# Neurospora crassa NCU00971 (Ribosomal protein S12) [Q7SGF1]

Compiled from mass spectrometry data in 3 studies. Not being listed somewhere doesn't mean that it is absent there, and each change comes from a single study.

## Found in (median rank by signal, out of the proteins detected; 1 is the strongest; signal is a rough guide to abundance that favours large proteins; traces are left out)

• mycelium | no. 300 of 3600 (1 study)
• cultured cells | no. 310 of 3200 (2 studies, 210 to 410)
• conidia | no. 540 of 3600 (1 study)